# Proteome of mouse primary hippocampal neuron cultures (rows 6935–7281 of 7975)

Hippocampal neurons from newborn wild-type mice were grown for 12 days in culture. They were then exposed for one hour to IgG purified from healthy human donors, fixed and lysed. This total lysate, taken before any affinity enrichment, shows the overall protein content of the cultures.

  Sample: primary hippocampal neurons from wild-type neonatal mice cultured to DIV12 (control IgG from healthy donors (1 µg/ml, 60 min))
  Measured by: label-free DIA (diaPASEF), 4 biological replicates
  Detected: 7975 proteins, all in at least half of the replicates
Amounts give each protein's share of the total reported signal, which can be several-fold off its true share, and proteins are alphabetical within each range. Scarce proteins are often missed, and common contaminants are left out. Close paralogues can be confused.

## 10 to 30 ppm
  Aar2 (Protein AAR2 homolog)
  Ankrd10 (Ankyrin repeat domain-containing protein 10)
  Arhgef10l (Rho guanine nucleotide exchange factor 10-like protein)
  Atad2 (ATPase family AAA domain-containing protein 2)
  Atg101 (Autophagy-related protein 101)
  Atm (Serine-protein kinase ATM)
  B3gat2 (Galactosylgalactosylxylosylprotein 3-beta-glucuronosyltransferase 2)
  Bcam (Basal cell adhesion molecule)
  Bcl10 (B-cell lymphoma/leukemia 10)
  Bola3 (BolA-like protein 3)
  Casc3 (Protein CASC3)
  Cd2ap (CD2-associated protein)
  Cdh6 (Cadherin-6)
  Cfap300 (Cilia- and flagella-associated protein 300)
  Chpt1 (Cholinephosphotransferase 1)
  Chst1 (Carbohydrate sulfotransferase 1)
  Cibar1 (CBY1-interacting BAR domain-containing protein 1)
  Cnep1r1 (Nuclear envelope phosphatase-regulatory subunit 1)
  Cntn5 (Contactin-5)
  Cntnap5b (Contactin-associated protein like 5-2)
  Cyp2s1 (Cytochrome P450 2S1)
  Dcun1d2 (DCN1-like protein 2)
  Dennd6b (Protein DENND6B)
  Dffa (DNA fragmentation factor subunit alpha)
  Dnaaf10 (Dynein axonemal assembly factor 10)
  Eln (Elastin)
  Emsy (BRCA2-interacting transcriptional repressor EMSY)
  Epc1 (Enhancer of polycomb homolog 1)
  Ero1b (ERO1-like protein beta)
  Esyt1 (Extended synaptotagmin-1)
  Fam193a (Protein FAM193A)
  Fbxl2 (F-box/LRR-repeat protein 2)
  Fjx1 (Four-jointed box protein 1)
  Fundc1 (FUN14 domain-containing protein 1)
  Gemin2 (Gem-associated protein 2)
  Golph3l (Golgi phosphoprotein 3-like)
  Gpr89 (Golgi pH regulator)
  Ift172 (Intraflagellar transport protein 172 homolog)
  Jmjd1c (Probable JmjC domain-containing histone demethylation protein 2C)
  Kat7 (Histone acetyltransferase KAT7)
  Kcnab1 (Voltage-gated potassium channel subunit beta-1)
  Kdm4a (Lysine-specific demethylase 4A)
  Klf12 (Krueppel-like factor 12)
  Klhdc2 (Kelch domain-containing protein 2)
  Ldb1 (LIM domain-binding protein 1)
  Lrp6 (Low-density lipoprotein receptor-related protein 6)
  Lrrc75a (Leucine-rich repeat-containing protein 75A)
  Mcur1 (Mitochondrial calcium uniporter regulator 1)
  Mettl1 (tRNA (guanine-N(7)-)-methyltransferase)
  Mex3c (RNA-binding E3 ubiquitin-protein ligase MEX3C)
  Mtrf1 (Peptide chain release factor 1, mitochondrial)
  Mtss1 (Protein MTSS 1)
  Ncaph (Condensin complex subunit 2)
  Nrg3 (Pro-neuregulin-3, membrane-bound isoform)
  Padi2 (Protein-arginine deiminase type-2)
  Pcdhga1 (Protocadherin gamma subfamily A, 1)
  Pck1 (Phosphoenolpyruvate carboxykinase, cytosolic [GTP])
  Pdcd11 (Protein RRP5 homolog)
  Pid1 (PTB-containing, cubilin and LRP1-interacting protein)
  Pnisr (Arginine/serine-rich protein PNISR)
  Pwwp3a (PWWP domain-containing DNA repair factor 3A)
  Pxdn (Peroxidasin homolog)
  R3hcc1 (R3H and coiled-coil domain-containing protein 1)
  Rab39a (Ras-related protein Rab-39A)
  Rcbtb2 (RCC1 and BTB domain-containing protein 2)
  Rce1 (CAAX prenyl protease 2)
  Rrp8 (Ribosomal RNA-processing protein 8)
  Rsph9 (Radial spoke head protein 9 homolog)
  Sdhaf1 (Succinate dehydrogenase assembly factor 1, mitochondrial)
  Sh3d19 (SH3 domain-containing protein 19)
  Shc2 (SHC-transforming protein 2)
  Siae (Sialate O-acetylesterase)
  Slc20a1 (Sodium-dependent phosphate transporter 1)
  Slc7a6os (Probable RNA polymerase II nuclear localization protein SLC7A6OS)
  Slu7 (Pre-mRNA-splicing factor SLU7)
  Snip1 (Smad nuclear-interacting protein 1)
  Spen (Msx2-interacting protein)
  Spry4 (Protein sprouty homolog 4)
  Ssx2ip (Afadin- and alpha-actinin-binding protein)
  Tafazzin (Tafazzin)
  Tle4 (Transducin-like enhancer protein 4)
  Tlnrd1 (Talin rod domain-containing protein 1)
  Tmem161b (Transmembrane protein 161B)
  Tmem240 (Transmembrane protein 240)
  Tmem41b (Transmembrane protein 41B)
  Trak2 (Trafficking protein, kinesin binding 2)
  Tril (TLR4 interactor with leucine rich repeats)
  Tssc4 (U5 small nuclear ribonucleoprotein TSSC4)
  Txndc11 (Thioredoxin domain-containing protein 11)
  Ulk3 (Serine/threonine-protein kinase ULK3)
  Usp45 (Ubiquitin carboxyl-terminal hydrolase 45)
  Utp18 (U3 small nucleolar RNA-associated protein 18 homolog)
  Zc3h13 (Zinc finger CCCH domain-containing protein 13)
  Zfp62 (Zinc finger protein 62)
  Zfyve16 (Zinc finger FYVE domain-containing protein 16)
  Zfyve26 (Zinc finger FYVE domain-containing protein 26)
  Znf281 (Zinc finger protein 281)
  Zswim2 (E3 ubiquitin-protein ligase Zswim2)

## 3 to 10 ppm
  Aamdc (Mth938 domain-containing protein)
  Abca7 (ATP-binding cassette sub-family A member 7)
  Abcd2 (ATP-binding cassette sub-family D member 2)
  Adi1 (Acireductone dioxygenase)
  Agbl4 (Cytosolic carboxypeptidase 6)
  Ajap1 (Adherens junction-associated protein 1)
  Akap13 (A-kinase anchor protein 13)
  Alg3 (Dol-P-Man:Man(5)GlcNAc(2)-PP-Dol alpha-1,3-mannosyltransferase)
  Ankrd11 (Ankyrin repeat domain-containing protein 11)
  Anxa11 (Annexin A11)
  Aph1a (Gamma-secretase subunit APH-1A)
  Aplf (Aprataxin and PNK-like factor)
  Arhgef6 (Rho guanine nucleotide exchange factor 6)
  Arl2bp (ADP-ribosylation factor-like protein 2-binding protein)
  Armc5 (Armadillo repeat-containing protein 5)
  Armt1 (Damage-control phosphatase ARMT1)
  Arpin (Arpin)
  Asic2 (Acid-sensing ion channel 2)
  Atf2 (Cyclic AMP-dependent transcription factor ATF-2)
  Atxn1l (Ataxin-1-like)
  Axin1 (Axin-1)
  Bbs2 (BBSome complex member BBS2)
  Bbs4 (BBSome complex member BBS4)
  Bbs7 (BBSome complex member BBS7)
  Cachd1 (VWFA and cache domain-containing protein 1)
  Capn10 (Calpain-10)
  Casp7 (Caspase-7)
  Ccdc97 (Coiled-coil domain-containing protein 97)
  Ccnd1 (G1/S-specific cyclin-D1)
  Cdh12 (Cadherin-12)
  Cdh20 (Cadherin-20)
  Cdk20 (Cyclin-dependent kinase 20)
  Cdkal1 (Threonylcarbamoyladenosine tRNA methylthiotransferase)
  Cdr2l (Cerebellar degeneration-related protein 2-like)
  Chchd4 (Mitochondrial intermembrane space import and assembly protein 40)
  Chn2 (Beta-chimaerin)
  Chst10 (Carbohydrate sulfotransferase 10)
  Ciao3 (Cytosolic iron-sulfur assembly component 3)
  Ciz1 (CDKN1A interacting zinc finger protein 1)
  Cldn10 (Claudin-10)
  Cnot6l (CCR4-NOT transcription complex subunit 6-like)
  Col18a1 (Collagen alpha-1(XVIII) chain)
  Col4a1 (Collagen alpha-1(IV) chain)
  Crtc3 (CREB-regulated transcription coactivator 3)
  Cryzl2 (Quinone oxidoreductase-like protein 2)
  Cwf19l1 (CWF19-like protein 1)
  Dcp2 (m7GpppN-mRNA hydrolase)
  Dcxr (L-xylulose reductase)
  Dda1 (DET1- and DDB1-associated protein 1)
  Def8 (Differentially expressed in FDCP 8)
  Derpc (Decreased expression in renal and prostate cancer protein)
  Dgat1 (Diacylglycerol O-acyltransferase 1)
  Dipk1a (Divergent protein kinase domain 1A)
  Dtnbp1 (Dysbindin)
  Edem2 (ER degradation-enhancing alpha-mannosidase-like protein 2)
  Eeig1 (Early estrogen-induced gene 1 protein)
  Elapor1 (Endosome/lysosome-associated apoptosis and autophagy regulator 1)
  Emg1 (Ribosomal RNA small subunit methyltransferase NEP1)
  Enpp5 (Ectonucleotide pyrophosphatase/phosphodiesterase family member 5)
  Epb41l4b (Band 4.1-like protein 4B)
  Epha3 (Ephrin type-A receptor 3)
  Exosc3 (Exosome complex component RRP40)
  Ext1 (Exostosin-1)
  Fam110b (Protein FAM110B)
  Fam135b (Protein FAM135B)
  Fam81a (Protein FAM81A)
  Fbxl17 (F-box/LRR-repeat protein 17)
  Fez2 (Fasciculation and elongation protein zeta-2)
  Fgd6 (FYVE, RhoGEF and PH domain-containing protein 6)
  Fitm2 (Acyl-coenzyme A diphosphatase FITM2)
  Fnbp4 (Formin-binding protein 4)
  Foxo3 (Forkhead box protein O3)
  Fra10ac1 (Protein FRA10AC1 homolog)
  Galns (N-acetylgalactosamine-6-sulfatase)
  Galnt7 (N-acetylgalactosaminyltransferase 7)
  Gas6 (Growth arrest-specific protein 6)
  Ghdc (GH3 domain-containing protein)
  Gla (Alpha-galactosidase A)
  Gorab (RAB6-interacting golgin)
  Gpatch11 (G patch domain-containing protein 11)
  Gpatch8 (G patch domain-containing protein 8)
  Grid2 (Glutamate receptor ionotropic, delta-2)
  Grik5 (Glutamate receptor ionotropic, kainate 5)
  Gse1 (Genetic suppressor element 1)
  H2-K1 (H-2 class I histocompatibility antigen, K-B alpha chain)
  Hace1 (E3 ubiquitin-protein ligase HACE1)
  Hexd (Hexosaminidase D)
  Hgh1 (Protein HGH1 homolog)
  Hs3st1 (Heparan sulfate glucosamine 3-O-sulfotransferase 1)
  Hspg2 (Basement membrane-specific heparan sulfate proteoglycan core protein)
  Iftap (Intraflagellar transport-associated protein)
  Igf2bp1 (Insulin-like growth factor 2 mRNA-binding protein 1)
  Il34 (Interleukin-34)
  Il6st (Interleukin-6 receptor subunit beta)
  Ino80 (Chromatin-remodeling ATPase INO80)
  Inpp4b (Type II inositol 3,4-bisphosphate 4-phosphatase)
  Inppl1 (Phosphatidylinositol 3,4,5-trisphosphate 5-phosphatase 2)
  Isoc2b (Isochorismatase domain-containing protein 2B)
  Itpr3 (Inositol 1,4,5-trisphosphate-gated calcium channel ITPR3)
  Jak2 (Tyrosine-protein kinase JAK2)
  Kat8 (Histone acetyltransferase KAT8)
  Kcnip1 (A-type potassium channel modulatory protein KCNIP1)
  Kcnj6 (G protein-activated inward rectifier potassium channel 2)
  Kcnn3 (Small conductance calcium-activated potassium channel protein 3)
  Kcnt2 (Potassium channel subfamily T member 2)
  Kctd1 (BTB/POZ domain-containing protein KCTD1)
  Kif3c (Kinesin-like protein KIF3C)
  Klhl5 (Kelch-like 5)
  Lifr (Leukemia inhibitory factor receptor)
  Lmo4 (LIM domain transcription factor LMO4)
  Lrrc20 (Leucine-rich repeat-containing protein 20)
  Lzts3 (Leucine zipper putative tumor suppressor 3)
  Mad2l1bp (MAD2L1-binding protein)
  Mag (Myelin-associated glycoprotein)
  Mageh1 (Melanoma-associated antigen H1)
  Man2b2 (Epididymis-specific alpha-mannosidase)
  Marchf8 (E3 ubiquitin-protein ligase MARCHF8)
  Mbd1 (Methyl-CpG-binding domain protein 1)
  Mertk (Tyrosine-protein kinase Mer)
  Mfsd1 (Lysosomal dipeptide transporter MFSD1)
  Mfsd8 (Major facilitator superfamily domain-containing protein 8)
  Mid1 (E3 ubiquitin-protein ligase Midline-1)
  Mideas (Mitotic deacetylase associated SANT domain protein)
  Mief2 (Mitochondrial dynamics protein MID49)
  Mnt (Max-binding protein MNT)
  Mtnap1 (Mitochondrial nucleoid-associated protein 1)
  Myd88 (Myeloid differentiation primary response protein MyD88)
  Naa40 (N-alpha-acetyltransferase 40)
  Nav2 (Neuron navigator 2)
  Necab1 (N-terminal EF-hand calcium-binding protein 1)
  Nek4 (Serine/threonine-protein kinase Nek4)
  Nfrkb (Nuclear factor related to kappa-B-binding protein)
  Nhsl2 (NHS-like protein 2)
  Nid1 (Nidogen-1)
  Nol8 (Nucleolar protein 8)
  Nup88 (Nuclear pore complex protein Nup88)
  Nxt1 (NTF2-related export protein 1)
  Ogfod3 (2-oxoglutarate and iron-dependent oxygenase domain-containing protein 3)
  P3h1 (Prolyl 3-hydroxylase 1)
  Pan2 (PAN2-PAN3 deadenylation complex catalytic subunit Pan2)
  Paqr8 (Membrane progestin receptor beta)
  Pcdhga5 (Protocadherin gamma A5)
  Pcsk5 (Proprotein convertase subtilisin/kexin type 5)
  Pdia5 (Protein disulfide-isomerase A5)
  Pex12 (Peroxisome assembly protein 12)
  Phactr3 (Phosphatase and actin regulator 3)
  Phf6 (PHD finger protein 6)
  Phyhd1 (Phytanoyl-CoA dioxygenase domain-containing protein 1)
  Pik3c2a (Phosphatidylinositol 4-phosphate 3-kinase C2 domain-containing subunit alpha)
  Plekhh3 (Pleckstrin homology domain-containing family H member 3)
  Plekho2 (Pleckstrin homology domain-containing family O member 2)
  Pnpla7 (Patatin-like phospholipase domain-containing protein 7)
  Poglut2 (Protein O-glucosyltransferase 2)
  Polg (DNA polymerase subunit gamma-1)
  Pop4 (Ribonuclease P protein subunit p29)
  Ppip5k1 (Inositol hexakisphosphate and diphosphoinositol-pentakisphosphate kinase 1)
  Prdm10 (PR domain zinc finger protein 10)
  Prdm2 (PR domain containing 2, with ZNF domain)
  Prkcd (Protein kinase C delta type)
  Prmt9 (Protein arginine N-methyltransferase 9)
  Prr12 (Proline-rich protein 12)
  Prr14 (Proline-rich protein 14)
  Prss12 (Neurotrypsin)
  Pygo2 (Pygopus 2)
  Q9D937 (Uncharacterized protein C11orf98 homolog)
  Rabac1 (Prenylated Rab acceptor protein 1)
  Rad50 (DNA repair protein RAD50)
  Rbm19 (Probable RNA-binding protein 19)
  Rbm45 (RNA-binding protein 45)
  Rc3h1 (Roquin-1)
  Rcan3 (Calcipressin-3)
  Rcl1 (RNA 3'-terminal phosphate cyclase-like protein)
  Rgcc (Regulator of cell cycle RGCC)
  Rhbdd3 (Rhomboid domain-containing protein 3)
  Rimklb (Beta-citrylglutamate synthase B)
  Rnaseh2b (Ribonuclease H2 subunit B)
  Rnf112 (RING finger protein 112)
  Rnf130 (E3 ubiquitin-protein ligase RNF130)
  Rnf149 (E3 ubiquitin-protein ligase RNF149)
  Rnf181 (E3 ubiquitin-protein ligase RNF181)
  Rnf220 (E3 ubiquitin-protein ligase Rnf220)
  Rpusd2 (Pseudouridylate synthase RPUSD2)
  Rragd (Ras-related GTP-binding protein D)
  Sac3d1 (SAC3 domain-containing protein 1)
  Safb2 (Scaffold attachment factor B2)
  Sap30bp (SAP30-binding protein)
  Satb1 (DNA-binding protein SATB1)
  Scaf11 (SR-related CTD-associated factor 11)
  Sfswap (Splicing factor, suppressor of white-apricot homolog)
  Shb (SH2 domain-containing adapter protein B)
  Ski (Ski oncogene)
  Slc15a4 (Solute carrier family 15 member 4)
  Slc16a7 (Monocarboxylate transporter 2)
  Slc1a6 (Excitatory amino acid transporter 4)
  Slc29a3 (Equilibrative nucleoside transporter 3)
  Slc35f3 (Solute carrier family 35 member F3)
  Slc45a4 (Solute carrier family 45 member 4)
  Slco3a1 (Solute carrier organic anion transporter family member 3A1)
  Spcs3 (Signal peptidase complex subunit 3)
  Spire2 (Protein spire homolog 2)
  Sppl3 (Signal peptide peptidase-like 3)
  Srxn1 (Sulfiredoxin-1)
  Stard4 (StAR-related lipid transfer protein 4)
  Susd4 (Sushi domain-containing protein 4)
  Suz12 (Polycomb protein Suz12)
  Szrd1 (SUZ RNA-binding domain-containing)
  Tasp1 (Threonine aspartase 1)
  Tbc1d20 (TBC1 domain family member 20)
  Tdp2 (Tyrosyl-DNA phosphodiesterase 2)
  Terf2ip (Telomeric repeat-binding factor 2-interacting protein 1)
  Tesk1 (Dual specificity testis-specific protein kinase 1)
  Thtpa (Thiamine-triphosphatase)
  Timm21 (Mitochondrial import inner membrane translocase subunit Tim21)
  Timp3 (Metalloproteinase inhibitor 3)
  Tmem120b (Transmembrane protein 120B)
  Tmem127 (Transmembrane protein 127)
  Tmem266 (Transmembrane protein 266)
  Tmem276 (Transmembrane protein 276)
  Tns1 (Tensin-1)
  TREMBL:Q6ISB0
  Trim27 (Zinc finger protein RFP)
  Trim37 (E3 ubiquitin-protein ligase TRIM37)
  Trim62 (E3 ubiquitin-protein ligase TRIM62)
  Tspan4 (Tetraspanin-4)
  Ttc38 (Tetratricopeptide repeat protein 38)
  Ttc4 (Tetratricopeptide repeat protein 4)
  Tti2 (TELO2-interacting protein 2)
  Tysnd1 (Peroxisomal leader peptide-processing protease)
  Ugt2a1 (UDP-glucuronosyltransferase 2A1)
  Usp13 (Ubiquitin carboxyl-terminal hydrolase 13)
  Usp38 (Ubiquitin carboxyl-terminal hydrolase 38)
  Vstm2b (V-set and transmembrane domain-containing protein 2B)
  Wbp4 (WW domain-binding protein 4)
  Wdfy2 (WD repeat and FYVE domain-containing protein 2)
  Wdr19 (WD repeat-containing protein 19)
  Wipi1 (WD repeat domain phosphoinositide-interacting protein 1)
  Wwp1 (NEDD4-like E3 ubiquitin-protein ligase WWP1)
  Xiap (E3 ubiquitin-protein ligase XIAP)
  Xrcc4 (DNA repair protein XRCC4)
  Ybx2 (Y-box-binding protein 2)
  Zcchc24 (Zinc finger CCHC domain-containing protein 24)
  Zdhhc13 (Palmitoyltransferase ZDHHC13)
  Zfp82 (Zinc finger protein 82)
  Zmiz1 (Zinc finger MIZ domain-containing protein 1)
  Znf148 (Zinc finger protein 148)
  Znf24 (Zinc finger protein 24)
  Znf536 (Zinc finger protein 536)
  Znf608 (Zinc finger protein 608)
  Znf654 (Zinc finger protein 654)